## Oryza sativa OSJNBb0006N15.11 – 3-oxoacyl-[acyl-carrier-protein] reductase

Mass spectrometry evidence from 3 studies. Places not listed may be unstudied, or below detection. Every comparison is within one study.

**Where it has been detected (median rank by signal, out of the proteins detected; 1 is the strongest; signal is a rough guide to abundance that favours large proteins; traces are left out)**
• cultured cells: rank 340 of 1900 (1 study)
• seed: rank 840 of 6000 (1 study)
• leaf: rank 1600 of 9100 (2 studies, 420 to 2800)

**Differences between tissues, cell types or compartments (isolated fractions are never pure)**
• Oryza sativa | seed vs leaf | 1.6-fold lower (n=3)